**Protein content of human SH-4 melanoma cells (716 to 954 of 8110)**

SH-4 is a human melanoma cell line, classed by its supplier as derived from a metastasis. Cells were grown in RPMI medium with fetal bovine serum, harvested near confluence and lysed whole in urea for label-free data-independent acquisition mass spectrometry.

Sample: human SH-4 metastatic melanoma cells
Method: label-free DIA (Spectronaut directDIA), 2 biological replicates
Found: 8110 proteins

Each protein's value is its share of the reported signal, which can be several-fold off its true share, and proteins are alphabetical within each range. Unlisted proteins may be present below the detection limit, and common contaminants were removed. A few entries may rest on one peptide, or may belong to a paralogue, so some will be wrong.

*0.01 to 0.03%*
ACSL1
AGK
AIFM1
AIP
AK5
ALDH1B1
ALYREF
ANP32B
ANP32E
ANXA11
AP2A1
AP3B1
APEH
API5
APOO
ARCN1
ARF6
ARHGAP1
ARL6IP5
ARPC2
ATP2B1
ATP2B4
ATP5MF
ATP5PB
ATP6V0D1
ATP6V1G1
BAG3
BLVRA
BLVRB
CACNG6
CALD1
CAPN1
CAPRIN1
CBR3
CDV3
CGGBP1
CLIC4
CMPK1
CNP
COPB1
COPE
CORO1C
CPNE1
CPNE8
CSRP1
CTBP1
CTPS1
CYB5R1
CYB5R3
CYCS
DAP3
DARS1
DAZAP1
DCTN2
DDB1
DDX21
DNAJA2
DNAJB1
DNAJB11
DPYSL2
DYNLRB1
EFHD2
EIF2A
EIF3E
EIF3F
EIF3I
EIF3K
EIF3L
EIF3M
EIF4A3
EIF4E
EIF4EBP1
EIF5
EIF5B
ENSA
ETHE1
EWSR1
FAM162A
FBL
FEN1
FKBP10
FKBP2
FXR1
FXR2
G3BP2
GFPT2
GLRX3
GLS
GNB1
GOT1
GPX1
GTF2I
HAT1
HDAC2
HEXA
HK1
HNRNPAB
HSP90AA4P
IMPA1
IPO5
ITGAV
ITGB3
JPT1
JPT2
KHDRBS1
LAMP2
LANCL1
LASP1
LGALS3BP
LONP1
LPCAT2
LRPAP1
LSM3
LUC7L3
LYPLA1
MARCKSL1
MCM5
ME2
MESD
MRPS34
MRPS7
MYDGF
MYH14
MYL6
MYO1C
NAPA
NBAS
NDUFA8
NDUFA9
NDUFAB1
NDUFAF2
NDUFB11
NDUFB4
NDUFS1
NDUFS5
NDUFV1
NEU1
NHERF1
NMT1
NOP58
NPC2
NUDT21
NUDT4
NUDT5
NUP50
NUP93
NUTF2
OLA1
OTUB1
PAFAH1B2
PAFAH1B3
PAK2
PFDN2
PGAM5
PGM2
PGRMC1
PGRMC2
PLPBP
PLS3
PMPCB
PMVK
PPIF
PPP1R9B
PRPS2
PSMA5
PSMB4
PSMB7
PSMC3
PSMD1
PSMD6
PSMD7
PSMD8
PSME2
PSME3
PSPC1
PYCR1
QARS1
RAB13
RAB14
RAB1A
RAB6B
RANGAP1
RAP1GDS1
RARS1
RBM14
RBMX
RCC1
RHOC
RO60
RPL37A
RPS23
RPS27
RRBP1
RSL1D1
S100A10
SAMM50
SARNP
SCARB2
SDHA
SEC22B
SEC61B
SEPTIN2
SF3B6
SGTA
SIX5
SLC25A1
SLC25A11
SLC7A8
SNRPD2
SNX12
SORD
SRM
SRP68
SRSF11
SSR1
STRAP
SUCLG1
SYPL1
TACC2
TCP1
TIAL1
TIMM50
TNPO1
TOMM20
TOMM34
TOMM40
TTLL12
TXNL1
UBAP2L
UBE2I
UBE2M
UCHL5
UFD1
UQCRH
VPS35
WBP2
XPNPEP1
XPO1
ZBTB37